Integrator complex subunit 4 (INTS4) in Homo sapiens [Q96HW7] (entries 1 to 212 of 424)

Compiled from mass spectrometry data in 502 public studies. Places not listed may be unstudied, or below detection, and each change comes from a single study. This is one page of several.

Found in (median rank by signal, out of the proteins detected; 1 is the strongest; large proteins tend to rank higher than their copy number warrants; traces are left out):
• amniotic fluid; rank 270 of 1800 (1 study)
• LM2 cells; rank 1300 of 7400 (1 study)
• saliva; rank 500 of 1000 (1 study)
• JJN-3 cells; rank 1500 of 8400 (1 study)
• THP-1 macrophages (Homo sapiens with Vaccinia virus); rank 1400 of 7200 (1 study)
• HBLAK cells; rank 790 of 2400 (1 study)
• D283 Med cells; rank 1600 of 9600 (1 study)
• NCI-H1568 cells; rank 1600 of 7200 (1 study)
• NCI-H929 cells; rank 1700 of 8500 (1 study)
• N/TERT-1 keratinocytes; rank 1500 of 6900 (1 study)
• OCI-Ly1 cells; rank 1800 of 7900 (1 study)
• NALM-6 cells; rank 1800 of 8100 (1 study)
• TEX cells; rank 1700 of 6800 (1 study)
• low-grade serous ovarian cancer cells; rank 1200 of 3400 (1 study)
• umbilical vein endothelial cells; rank 1700 of 6200 (2 studies, 610 to 2800)
• fibroblasts (Homo sapiens with Human betaherpesvirus 5); rank 1800 of 6900 (1 study)
• cultured breast cell line; rank 1800 of 6900 (1 study)
• KYSE-270 cells; rank 2000 of 8300 (1 study)
• iPSC-derived neural cells; rank 2000 of 8300 (1 study)
• embryonic stem cells; rank 1900 of 7200 (5 studies, 1800 to 4600)
• A549-ACE2 cells; rank 1800 of 6300 (1 study)
• A549-ACE2 cells (Homo sapiens with Severe acute respiratory syndrome coronavirus 2); rank 1800 of 6300 (1 study)
• MEL202 R625G-DEG cells; rank 2100 of 7900 (1 study)
• VM-Cub-1 cells; rank 1200 of 2400 (1 study)
• cardiac organoids; rank 2000 of 6600 (1 study)
• patient-derived tumoroids; rank 2000 of 6600 (1 study)
• TIG-3 cells; rank 2000 of 6700 (1 study)
• colon cancer cells; rank 2000 of 6100 (1 study)
• K029A cells; rank 2000 of 6300 (1 study)
• carotid atherosclerotic plaque; rank 1700 of 4400 (1 study)
• A549 cells (Homo sapiens with Human adenovirus C serotype 5); rank 2000 of 5600 (1 study)
• HFFF2 cells (Homo sapiens with Human betaherpesvirus 5); rank 2200 of 6800 (1 study)
• cervical squamous cell carcinoma cells; rank 2100 of 6300 (1 study)
• HT-1080 cells; rank 2400 of 8200 (3 studies, 2300 to 2900)
• iPSC-derived microglia; rank 2200 of 6700 (2 studies, 1600 to 2800)
• SW1710 cells; rank 1300 of 2500 (1 study)
• MCF7 and T47D cells; rank 2400 of 7400 (1 study)
• HLE-B3 cells; rank 1900 of 4600 (1 study)
• HEK293T cells (Homo sapiens with Severe acute respiratory syndrome coronavirus 2); rank 2000 of 5200 (1 study)
• NCI-H660 cells; rank 2700 of 9500 (1 study)
• SU.86.86 cells; rank 2500 of 7900 (1 study)
• Ewing sarcoma xenograft tumors (Homo sapiens with Mus musculus); rank 2100 of 5600 (1 study)
• peripheral blood AML blasts; rank 2100 of 5500 (1 study)
• lymphoma cell lines; rank 2800 of 9100 (1 study)
• HL-60 cells; rank 2200 of 5700 (3 studies, 1400 to 3500)
• COR-L24 cells; rank 2700 of 8500 (1 study)
• SK-MEL-28 cells; rank 3100 of 11000 (1 study)
• ML-2 cells; rank 2300 of 5800 (1 study)
• iPSC-derived cardiac cells; rank 2500 of 6800 (1 study)
• TT cells; rank 2700 of 8100 (1 study)
• cancer cell lines; rank 2500 of 6900 (2 studies, 2300 to 2800)
• MDA-MB-231-LM2 cells; rank 2300 of 5600 (1 study)
• 1321N1 cells; rank 3200 of 11000 (1 study)
• fibroblasts; rank 2600 of 7300 (3 studies, 2500 to 3800)
• Flp-In T-REx 293 cells; rank 2800 of 8300 (1 study)
• giant cell tumor of bone cells; rank 2600 of 7000 (1 study)
• T-ALL cells; rank 2700 of 7500 (1 study)
• fibroblasts (Homo sapiens with Murine respirovirus); rank 2700 of 7300 (1 study)
• dermal microvascular endothelial cells; rank 2500 of 6500 (1 study)
• UT-7 cells; rank 2400 of 5900 (1 study)
• peripheral blood leukemia cells; rank 2400 of 5600 (3 studies, 2200 to 2900)
• differentiated neural progenitor cells; rank 2400 of 5900 (1 study)
• glioma stem cells; rank 2900 of 8500 (2 studies, 1400 to 4400)
• A673 cells; rank 2500 of 6300 (1 study)
• ovarian clear cell carcinoma cells; rank 2500 of 6100 (1 study)
• embryoid bodies; rank 2700 of 7200 (1 study)
• ME-1 cells; rank 2400 of 5800 (1 study)
• lentoid bodies; rank 3000 of 8700 (1 study)
• HFFF2 cells; rank 2600 of 6700 (1 study)
• NB4 cells; rank 2500 of 6000 (1 study)
• urothelial cells; rank 2800 of 7500 (1 study)
• LS1034 cells; rank 2900 of 7900 (1 study)
• cultured cancer cells; rank 3000 of 8300 (1 study)
• hepatocytes; rank 2400 of 5200 (1 study)
• A549 cells (Homo sapiens with Simian adenovirus Y25 with Severe acute respiratory syndrome coronavirus 2); rank 2600 of 6400 (1 study)
• iPSC-derived neuronal cells; rank 2900 of 7600 (1 study)
• Caco-2 cells; rank 2800 of 7100 (2 studies, 2000 to 3600)
• U1 cells (Homo sapiens with Human immunodeficiency virus 1); rank 2700 of 6400 (1 study)
• MOLM-13 cells; rank 2600 of 5800 (3 studies, 2500 to 4300)
• Kasumi-1 cells; rank 2400 of 5200 (2 studies, 2400 to 2500)
• WaGa cells (Homo sapiens with Merkel cell polyomavirus); rank 2200 of 4200 (1 study)
• SNU-C5 cells (Homo sapiens with Escherichia coli); rank 3200 of 9100 (1 study)
• urothelial cells (Homo sapiens with BK polyomavirus); rank 2900 of 7500 (1 study)
• SK-N-BE(2) cells (Homo sapiens with Human alphaherpesvirus 3); rank 2500 of 5600 (1 study)
• LNCaP cells; rank 2700 of 6300 (5 studies, 1600 to 4500)
• SKM-1 cells; rank 2600 of 6000 (1 study)
• KBM-7 cells; rank 3000 of 7500 (1 study)
• BT-474 cells; rank 2700 of 6100 (3 studies, 1900 to 4000)
• VCaP cells; rank 2900 of 7100 (1 study)
• T2 cells; rank 2400 of 4700 (1 study)
• iPSC-derived cardioids; rank 2300 of 4600 (1 study)
• OCI-AML2 cells; rank 2500 of 5200 (2 studies, 2400 to 2600)
• MCF-7 cells; rank 2900 of 7300 (12 studies, middle half 2100 to 3700)
• lung microvascular endothelial cells; rank 2300 of 4600 (1 study)
• iPSC-derived cardiomyocytes; rank 3200 of 8600 (2 studies, 2900 to 3500)
• KG-1a cells; rank 2700 of 6000 (1 study)
• OCI-AML5 cells; rank 2700 of 5900 (1 study)
• SET-2 cells; rank 2700 of 5900 (1 study)
• head and neck squamous cell carcinoma tumor; rank 3300 of 9200 (1 study)
• EOL-1 cells; rank 2700 of 5900 (1 study)
• HCT116 cells; rank 2800 of 6300 (21 studies, middle half 2700 to 3100)
• Huh7 cells (Homo sapiens with MERS coronavirus); rank 2900 of 6900 (1 study)
• HaCaT cells (Homo sapiens with Human alphaherpesvirus 1); rank 2700 of 5800 (1 study)
• SD-1 cells; rank 2700 of 5700 (1 study)
• RS4;11 cells; rank 2700 of 5800 (1 study)
• PL-21 cells; rank 2700 of 5700 (1 study)
• GAMG cells; rank 3000 of 7000 (2 studies, 2600 to 3300)
• Hep3B2.1-7 cells; rank 2900 of 6600 (1 study)
• JeKo-1 cells; rank 2600 of 5500 (1 study)
• SNU-423 cells; rank 2900 of 6600 (1 study)
• RT-112 cells; rank 1800 of 2600 (1 study)
• THP-1 macrophages; rank 2600 of 5500 (4 studies, 1500 to 3800)
• PLB-985 cells; rank 2700 of 5900 (1 study)
• 1BR3-hTERT cells; rank 3000 of 7400 (1 study)
• RKO cells; rank 3000 of 7000 (5 studies, 2000 to 4500)
• MM.1S cells; rank 3000 of 7000 (3 studies, 3000 to 4400)
• Huh7 cells (Homo sapiens with Severe acute respiratory syndrome coronavirus 2); rank 3100 of 7600 (1 study)
• AsPC-1 cells; rank 2900 of 6700 (1 study)
• U937 cells; rank 2700 of 5800 (5 studies, 2100 to 3300)
• Mono-Mac-6 cells; rank 2800 of 6000 (1 study)
• PSN1 cells; rank 3400 of 8900 (1 study)
• SIG-M5 cells; rank 2800 of 5800 (1 study)
• HaCaT cells; rank 3300 of 8400 (3 studies, 2700 to 4800)
• LS180 cells; rank 3800 of 11000 (1 study)
• osteosarcoma cells; rank 3100 of 7100 (1 study)
• MDA-MB-468 cells; rank 3000 of 6700 (3 studies, 2500 to 3200)
• RC-K8 cells; rank 3200 of 7800 (1 study)
• KG-1 cells; rank 2900 of 6000 (1 study)
• CD4+ T cells; rank 3200 of 7700 (2 studies, 2200 to 4300)
• HFFF-TERT fibroblasts (Homo sapiens with Human betaherpesvirus 5); rank 3100 of 7000 (2 studies, 2600 to 3600)
• SUM159PT cells; rank 2900 of 6000 (4 studies, 2100 to 3700)
• SW1463 cells; rank 3400 of 8600 (1 study)
• renal proximal tubular epithelial cells (Homo sapiens with BK polyomavirus); rank 3200 of 7500 (1 study)
• renal proximal tubular epithelial cells; rank 3200 of 7500 (1 study)
• tumor pericytes; rank 2800 of 5600 (1 study)
• bone marrow mesenchymal stem cells; rank 3100 of 7100 (1 study)
• hESC-derived organoids; rank 3200 of 7200 (1 study)
• HAP1 cells; rank 3200 of 7100 (9 studies, middle half 2500 to 3800)
• KCNR cells; rank 3500 of 8700 (1 study)
• KM12 cells; rank 3100 of 6700 (1 study)
• 22Rv1 cells; rank 3100 of 6700 (3 studies, 2800 to 4400)
• HFFF-TERT fibroblasts; rank 3100 of 6900 (2 studies, 2600 to 3600)
• naive T cells; rank 2800 of 5400 (1 study)
• HFFF-TERT fibroblasts (Homo sapiens with Vaccinia virus); rank 3100 of 6900 (2 studies, 2600 to 3700)
• HCCLM3 cells; rank 2900 of 5800 (1 study)
• A375R cells; rank 2800 of 5600 (1 study)
• MM6 cells; rank 2900 of 5900 (1 study)
• SK-BR-3 cells; rank 2800 of 5600 (1 study)
• gastric cancer cell lines; rank 3300 of 7500 (1 study)
• placenta barrier model; rank 3200 of 7000 (1 study)
• SNU-C5 cells; rank 3400 of 8000 (1 study)
• osteoblasts; rank 3200 of 7100 (1 study)
• U2OS cells; rank 3100 of 6700 (11 studies, middle half 2300 to 4700)
• 293T cells; rank 3300 of 7600 (1 study)
• Merkel cell carcinoma xenograft tumor (Homo sapiens with Mus musculus); rank 4000 of 11000 (1 study)
• Huh7 cells (Homo sapiens with SARS coronavirus); rank 3100 of 6500 (1 study)
• 293T cells (Homo sapiens with Severe acute respiratory syndrome coronavirus 2); rank 3300 of 7600 (1 study)
• K562 cells; rank 3200 of 6900 (16 studies, middle half 2800 to 3800)
• Flp-In 293 cells; rank 3400 of 7700 (1 study)
• induced pluripotent stem cells; rank 3400 of 7700 (14 studies, middle half 2600 to 3600)
• MAST109 cells; rank 3600 of 8700 (1 study)
• HMy2.C1R cells; rank 3400 of 7700 (1 study)
• BT-20 cells; rank 3500 of 8100 (1 study)
• A2780 cells; rank 3400 of 7600 (2 studies, 3100 to 3700)
• Mast97 cells; rank 3600 of 8700 (1 study)
• leukemic stem/progenitor cells; rank 3400 of 7800 (1 study)
• ARPE-19 cells; rank 3500 of 8300 (1 study)
• pericytes (Homo sapiens with Human immunodeficiency virus 1 with Severe acute respiratory syndrome coronavirus 2); rank 3100 of 6500 (1 study)
• pericytes (Homo sapiens with Severe acute respiratory syndrome coronavirus 2); rank 3100 of 6500 (1 study)
• OCI-AML3 cells; rank 2800 of 5200 (2 studies, 2600 to 3000)
• A375 cells; rank 3100 of 6200 (10 studies, middle half 2900 to 3300)
• pericytes; rank 3100 of 6500 (1 study)
• AML cells; rank 2900 of 5700 (3 studies, 2200 to 3200)
• mobilized peripheral blood CD34+ cells; rank 3600 of 8300 (1 study)
• bronchial epithelial cells (Homo sapiens with Severe acute respiratory syndrome-related coronavirus); rank 2900 of 5400 (1 study)
• T24 cells; rank 3500 of 7700 (2 studies, 2600 to 4300)
• acute myeloid leukemia cells; rank 2600 of 4300 (1 study)
• HFFF-TERT fibroblasts (Homo sapiens with human cytomegalovirus); rank 3000 of 5800 (1 study)
• OVCAR-3 cells; rank 3700 of 8700 (2 studies, 2800 to 4500)
• Ramos cells; rank 3200 of 6700 (2 studies, 2500 to 4000)
• Ewing sarcoma cells; rank 3400 of 7300 (1 study)
• valve interstitial cells; rank 3500 of 7600 (1 study)
• T cells; rank 2900 of 5400 (1 study)
• astrocytes (Homo sapiens with Human immunodeficiency virus 1 with Severe acute respiratory syndrome coronavirus 2); rank 3000 of 5600 (1 study)
• SH-SY5Y cells; rank 3500 of 7500 (11 studies, middle half 2400 to 3800)
• foreskin fibroblasts; rank 3400 of 7200 (1 study)
• THP-1 cells; rank 3100 of 5900 (10 studies, middle half 2600 to 3600)
• iPS cells; rank 2500 of 3800 (4 studies, 2000 to 4300)
• intestinal epithelial cell monolayers; rank 3000 of 5500 (1 study)
• astrocytes; rank 3100 of 5600 (1 study)
• memory T cells; rank 3000 of 5500 (1 study)
• bone marrow plasma cells; rank 3200 of 5900 (1 study)
• organotypic epidermis; rank 3400 of 6700 (1 study)
• SK-N-BE(2) cells; rank 3300 of 6600 (2 studies, 2500 to 4100)
• UM-UC-3 cells; rank 2600 of 4100 (2 studies, 2000 to 3200)
• hCMEC/D3 cells; rank 3000 of 5500 (2 studies, 1300 to 4800)
• A549 cells; rank 3500 of 7100 (14 studies, middle half 3000 to 4600)
• SW480 and SW620 cells; rank 2500 of 3700 (1 study)
• MDA-MB-231 cells; rank 3500 of 7000 (9 studies, middle half 2500 to 4400)
• MCF10A cells; rank 3500 of 7200 (5 studies, 2100 to 4000)
• pluripotent stem cells; rank 3100 of 5600 (1 study)
• HEK293T cells; rank 3500 of 7100 (21 studies, middle half 2800 to 3900)
• SW620 cells; rank 3400 of 6800 (3 studies, 3000 to 3400)
• MKL-1 cells (Homo sapiens with Merkel cell polyomavirus); rank 2600 of 3900 (1 study)
• GP2d cells; rank 3300 of 6200 (1 study)
• iPSC-derived neurons; rank 3800 of 8200 (2 studies, 2000 to 5500)
• SW480 cells; rank 3600 of 7400 (6 studies, 2400 to 4500)
• PC-3 cells; rank 3500 of 7000 (6 studies, 2500 to 4500)
• T47D cells; rank 3200 of 5900 (3 studies, 2100 to 4200)
• astrocytes (Homo sapiens with Severe acute respiratory syndrome coronavirus 2); rank 3100 of 5600 (1 study)
• HEK293 Flp-In cells; rank 3800 of 8400 (1 study)
• iPSC-derived myoblasts; rank 3200 of 5700 (1 study)